## Proteins detected in Schizosaccharomyces pombe whole-cell lysate digested with AspN or GluC [1-196 of 1181]

Frozen, ground fission yeast cells were lysed in RIPA buffer, and the cleared lysate was briefly run into a gel and excised as a single band. The proteins were then digested in the gel with AspN, which cuts before aspartate, or GluC, which cuts after glutamate. Both are alternatives to trypsin that produce different peptides and so can reveal different parts of a protein's sequence.

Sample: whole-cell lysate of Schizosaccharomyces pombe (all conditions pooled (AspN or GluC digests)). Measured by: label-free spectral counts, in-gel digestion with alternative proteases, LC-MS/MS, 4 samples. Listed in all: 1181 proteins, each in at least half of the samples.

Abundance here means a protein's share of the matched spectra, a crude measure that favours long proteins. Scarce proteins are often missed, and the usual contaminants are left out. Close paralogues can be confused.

gene	name	amount (%)	detected_in
ssa2	Probable heat shock protein ssa2	1.3	4/4
pgk1	Phosphoglycerate kinase	0.99	4/4
eno101	Enolase 1-1	0.98	4/4
swo1	Heat shock protein 90 homolog	0.97	4/4
met26	Probable 5-methyltetrahydropteroyltriglutamate--homocysteine methyltransferase	0.84	4/4
tef3	Elongation factor 3	0.83	4/4
pdc101	Probable pyruvate decarboxylase Pdc101	0.78	4/4
fba1	Fructose-bisphosphate aldolase	0.75	4/4
tef101	Elongation factor 1-alpha-A	0.73	4/4
sks2	Ribosome-associated molecular chaperone sks2	0.72	4/4
hsp60	Heat shock protein 60, mitochondrial	0.71	4/4
fas2	Fatty acid synthase subunit alpha	0.71	4/4
mae2	NAD-dependent malic enzyme	0.68	4/4
ura1	Multifunctional protein ura1	0.66	4/4
ssc1	Iron-sulfur cluster biogenesis chaperone, mitochondrial	0.66	4/4
gpm1	Phosphoglycerate mutase	0.65	4/4
pss1	Heat shock protein homolog pss1	0.63	4/4
sti1	Heat shock protein sti1 homolog	0.59	4/4
tdh1	Glyceraldehyde-3-phosphate dehydrogenase 1	0.58	4/4
pfk1	ATP-dependent 6-phosphofructokinase	0.54	4/4
pab1	Polyadenylate-binding protein, cytoplasmic and nuclear	0.53	4/4
pma1	Plasma membrane ATPase 1	0.53	4/4
pyk1	Pyruvate kinase	0.52	4/4
eft201	Elongation factor 2	0.52	4/4
fas1	Fatty acid synthase subunit beta	0.51	4/4
cdc48	Cell division cycle protein 48	0.5	4/4
prs1	Putative proline--tRNA ligase C19C7.06	0.49	4/4
sir1	Sulfite reductase [NADPH] subunit beta	0.47	4/4
act1	Actin	0.46	4/4
SPBC660.16	6-phosphogluconate dehydrogenase, decarboxylating	0.46	4/4
bip1	Endoplasmic reticulum chaperone BiP	0.43	4/4
glt1	Glutamate synthase [NADH]	0.41	4/4
SPBC2G5.05	Probable transketolase	0.4	4/4
cal1	Calnexin homolog	0.4	4/4
cut6	Acetyl-CoA carboxylase	0.4	4/4
pyr1	Pyruvate carboxylase	0.39	4/4
SPAC24C9.06c	Aconitate hydratase, mitochondrial	0.38	4/4
SPAC458.02c	Uncharacterized protein C458.02c	0.38	4/4
SPBC24C6.04	Probable delta-1-pyrroline-5-carboxylate dehydrogenase	0.38	4/4
tif32	Eukaryotic translation initiation factor 3 subunit A	0.37	4/4
spo15	Sporulation-specific protein 15	0.37	4/4
lys1	L-2-aminoadipate reductase	0.36	4/4
leu2	3-isopropylmalate dehydratase	0.36	4/4
fyu1	Probable UTP--glucose-1-phosphate uridylyltransferase	0.35	4/4
gpd1	Glycerol-3-phosphate dehydrogenase [NAD(+)] 1	0.35	4/4
oga1	Ribosome-associated protein oga1	0.35	4/4
SPAC8C9.04	Meiotically up-regulated protein C8C9.04	0.35	4/4
vas2	Valine--tRNA ligase	0.35	4/4
tif1	ATP-dependent RNA helicase eIF4A	0.34	4/4
lys9	Saccharopine dehydrogenase [NADP(+), L-glutamate-forming]	0.34	4/4
SPAC57A7.12	Heat shock protein 70 homolog C57A7.12	0.34	4/4
pgi1	Glucose-6-phosphate isomerase	0.33	4/4
tpi1	Triosephosphate isomerase	0.33	4/4
krs1	Lysine--tRNA ligase, cytoplasmic	0.33	4/4
thrc	Threonine synthase	0.32	4/4
arg4	Carbamoyl phosphate synthase arginine-specific large chain, mitochondrial	0.32	4/4
zuo1	Zuotin	0.32	4/4
ppa1	Inorganic pyrophosphatase	0.32	4/4
asn1	Probable asparagine synthetase [glutamine-hydrolyzing]	0.31	4/4
chc1	Probable clathrin heavy chain	0.31	4/4
aro4	Phospho-2-dehydro-3-deoxyheptonate aldolase, tyrosine-inhibited	0.31	4/4
ilv5	Probable ketol-acid reductoisomerase, mitochondrial	0.3	4/4
vgl1	Vigilin 1	0.3	4/4
leu3	2-isopropylmalate synthase	0.29	4/4
rad24	Checkpoint signal transducer rad24	0.29	4/4
pi047	Adenosylhomocysteinase	0.29	4/4
lrs1	Putative leucine--tRNA ligase, cytoplasmic	0.29	4/4
adh1	Alcohol dehydrogenase	0.29	4/4
SPAC25B8.12c	Uncharacterized hydrolase C25B8.12c	0.29	4/4
ths1	Threonine--tRNA ligase, cytoplasmic	0.28	4/4
grs1	Putative glycine--tRNA ligase	0.28	4/4
crn1	Coronin-like protein crn1	0.28	4/4
SPAC1F5.02	Putative protein disulfide-isomerase C1F5.02	0.28	4/4
atp2	ATP synthase subunit beta, mitochondrial	0.28	4/4
egd2	Nascent polypeptide-associated complex subunit alpha	0.27	4/4
ptr3	Ubiquitin-activating enzyme E1 1	0.27	4/4
ade10	Bifunctional purine biosynthesis protein ade10	0.27	4/4
sam1	S-adenosylmethionine synthase	0.26	4/4
hxk2	Hexokinase-2	0.26	4/4
SPAC24C9.12c	Probable serine hydroxymethyltransferase, cytosolic	0.26	4/4
SPAC26F1.07	Uncharacterized oxidoreductase C26F1.07	0.26	4/4
nrs1	Probable asparagine--tRNA ligase, cytoplasmic	0.26	4/4
SPBC16H5.08c	Uncharacterized ABC transporter ATP-binding protein C16H5.08c	0.25	4/4
ade3	Phosphoribosylformylglycinamidine synthase	0.25	4/4
aco2	Aconitase-ribosomal protein bL21m fusion protein	0.25	4/4
tef5	Elongation factor 1-beta	0.25	4/4
tpx1	Peroxiredoxin tpx1	0.25	4/4
SPBC839.16	C-1-tetrahydrofolate synthase, cytoplasmic	0.25	4/4
gus1	Probable glutamate--tRNA ligase, cytoplasmic	0.25	4/4
rpl502	Large ribosomal subunit protein uL18B	0.25	4/4
trp2	Tryptophan synthase	0.25	4/4
snz1	Probable pyridoxal 5'-phosphate synthase subunit PDX1	0.24	4/4
tif51a	Eukaryotic translation initiation factor 5A-1	0.24	4/4
SPAC22A12.16	Probable ATP-citrate synthase subunit 2	0.24	4/4
mrs1	Probable arginine--tRNA ligase, cytoplasmic	0.24	4/4
fim1	Fimbrin	0.24	4/4
car2	Ornithine aminotransferase car2	0.24	4/4
dak1	Dihydroxyacetone kinase 1	0.23	4/4
sdh1	Probable succinate dehydrogenase [ubiquinone] flavoprotein subunit, mitochondrial	0.23	4/4
tal1	Transaldolase	0.23	4/4
adh4	Alcohol dehydrogenase 4	0.23	4/4
atp1	ATP synthase subunit alpha, mitochondrial	0.23	4/4
tif471	Eukaryotic translation initiation factor 4 gamma	0.23	4/4
SPBC1703.07	Probable ATP-citrate synthase subunit 1	0.23	4/4
sua1	Sulfate adenylyltransferase	0.22	4/4
cdc8	Tropomyosin	0.22	4/4
gua1	Inosine-5'-monophosphate dehydrogenase	0.22	4/4
rpl701	Large ribosomal subunit protein uL30C	0.22	4/4
ala1	Alanine--tRNA ligase	0.22	4/4
SPAC694.02	Uncharacterized helicase C694.02	0.21	4/4
vip1	Protein vip1	0.21	4/4
hsp104	Heat shock protein 104	0.21	4/4
lys4	Homocitrate synthase, mitochondrial	0.21	4/4
SPAC17G8.06c	Dihydroxy-acid dehydratase, mitochondrial	0.21	4/4
SPCC364.07	Putative D-3-phosphoglycerate dehydrogenase	0.21	4/4
gln1	Glutamine synthetase	0.21	4/4
sbp1	Ran-specific GTPase-activating protein 1	0.21	4/4
lys12	Homoisocitrate dehydrogenase	0.2	4/4
rps002	Small ribosomal subunit protein uS2B	0.2	4/4
end4	Endocytosis protein end4	0.2	4/4
rps1201	Small ribosomal subunit protein eS12A	0.2	4/4
SPAC56F8.03	Eukaryotic translation initiation factor 5B	0.2	4/4
pil1	Probable sphingolipid long chain base-responsive protein pil1	0.2	4/4
vma1	V-type proton ATPase catalytic subunit A	0.2	4/4
ded1	ATP-dependent RNA helicase ded1	0.2	4/4
SPCC364.06	Putative nucleosome assembly protein C364.06	0.19	4/4
hxk1	Hexokinase-1	0.19	4/4
zwf1	Glucose-6-phosphate 1-dehydrogenase	0.19	4/4
hom6	Homoserine dehydrogenase	0.19	4/4
suc22	Ribonucleoside-diphosphate reductase small chain	0.19	4/4
arg12	Argininosuccinate synthase	0.19	4/4
mug64	Meiotically up-regulated gene 64 protein	0.19	4/4
eca39	Branched-chain-amino-acid aminotransferase, mitochondrial	0.19	4/4
sla1	La protein homolog	0.19	4/4
rps102	Small ribosomal subunit protein eS1B	0.19	4/4
pho1	Acid phosphatase	0.19	4/4
SPCC584.01c	Probable sulfite reductase [NADPH] flavoprotein component	0.19	4/4
irs1	Isoleucine--tRNA ligase, cytoplasmic	0.19	4/4
arg1	Probable acetylornithine aminotransferase, mitochondrial	0.18	4/4
tbp1	26S proteasome regulatory subunit 6A	0.18	4/4
hts1	Histidine--tRNA ligase, mitochondrial	0.18	4/4
rps5	Small ribosomal subunit protein uS7A	0.18	4/4
qrs1	Probable glutamine--tRNA ligase	0.18	4/4
sec31	Protein transport protein sec31	0.18	4/4
SPCC1223.14	Chorismate synthase	0.18	4/4
gdh1	NADP-specific glutamate dehydrogenase	0.18	4/4
fma2	Methionine aminopeptidase 2	0.18	4/4
rpn1	26S proteasome regulatory subunit rpn1	0.18	4/4
lys2	Homoaconitase, mitochondrial	0.18	4/4
rps7	Small ribosomal subunit protein eS7	0.17	4/4
rpl402	Large ribosomal subunit protein uL4A	0.17	4/4
moe1	Eukaryotic translation initiation factor 3 subunit D	0.17	4/4
lys3	Saccharopine dehydrogenase [NAD(+), L-lysine-forming]	0.17	4/4
mas5	Mitochondrial protein import protein mas5	0.17	4/4
fkbp39	FK506-binding protein 39 kDa	0.17	4/4
ade1	Bifunctional purine biosynthetic protein ADE1	0.17	4/4
SPAC977.14c	Putative aryl-alcohol dehydrogenase C977.14c	0.17	4/4
SPAC9E9.09c	Putative aldehyde dehydrogenase-like protein C9E9.09c	0.17	4/4
arg11	Protein arg11, mitochondrial	0.17	4/4
dfr1	Dihydrofolate reductase	0.17	4/4
srp2	Pre-mRNA-splicing factor srp2	0.17	4/4
lat1	Dihydrolipoyllysine-residue acetyltransferase component of pyruvate dehydrogenase complex, mitochondrial	0.17	4/4
SPAC2E11.16c	Putative alpha,alpha-trehalose-phosphate synthase [UDP-forming] 106 kDa subunit	0.17	4/4
adk1	Adenylate kinase	0.16	4/4
clc1	Clathrin light chain	0.16	4/4
SPBC32F12.10	Phosphoglucomutase	0.16	4/4
frs1	Phenylalanine--tRNA ligase beta subunit	0.16	4/4
SPAC5H10.03	Probable phosphatase SPAC5H10.03	0.16	4/4
SPAC29A4.15	Serine--tRNA ligase, cytoplasmic	0.16	4/4
tcg1	Single-stranded TG1-3 DNA-binding protein	0.16	4/4
wis2	40 kDa peptidyl-prolyl cis-trans isomerase	0.16	4/4
rar1	Probable methionine--tRNA ligase, cytoplasmic	0.16	4/4
rpl6	Large ribosomal subunit protein eL6	0.15	4/4
ubi3	Ubiquitin-ribosomal protein eS31A fusion protein	0.15	4/4
sup35	Eukaryotic peptide chain release factor GTP-binding subunit	0.15	4/4
erg6	Sterol 24-C-methyltransferase erg6	0.15	4/4
cpy1	Carboxypeptidase Y	0.15	4/4
pdb1	Pyruvate dehydrogenase E1 component subunit beta, mitochondrial	0.15	4/4
SPAC12G12.07c	Uncharacterized protein C12G12.07c	0.15	4/4
dug1	Cys-Gly metallodipeptidase dug1	0.15	4/4
ape1	Aminopeptidase 1	0.15	3/4
rpl301	Large ribosomal subunit protein uL3A	0.15	4/4
cpc2	Small ribosomal subunit protein RACK1	0.15	4/4
pcs60	Oxalate--CoA ligase	0.15	4/4
scs2	Vesicle-associated membrane protein-associated protein scs2	0.15	4/4
ekc1	Extragenic suppressor of kinetochore protein 1	0.14	4/4
SPAC25G10.08	Eukaryotic translation initiation factor 3 subunit B	0.14	4/4
obr1	P25 protein	0.14	4/4
ade8	Adenylosuccinate lyase	0.14	4/4
sce3	Probable RNA-binding protein sce3	0.14	4/4
SPCC191.02c	Probable acetyl-coenzyme A synthetase	0.14	4/4
SPBC2D10.11c	Putative nucleosome assembly protein C2D10.11C	0.14	4/4
tol1	3'(2'),5'-bisphosphate nucleotidase	0.14	4/4
hcs1	Hydroxymethylglutaryl-CoA synthase	0.14	4/4
int6	Eukaryotic translation initiation factor 3 subunit E	0.14	4/4
nip1	Eukaryotic translation initiation factor 3 subunit C	0.14	4/4

Glycolytic and fermentative enzymes (phosphoglycerate kinase, enolase, aldolase, GAPDH, pyruvate kinase, pyruvate decarboxylase), Hsp70 and Hsp90 chaperones and translation elongation factors dominate the top, as is typical of yeast lysates. Values are each protein's share of all spectra in the pooled digests, not amounts. Spectral counts favour long proteins such as the fatty acid synthase subunits and acetyl-CoA carboxylase. They also depend on where the enzyme can cut, so a protein's rank here is only a rough guide to how abundant it is.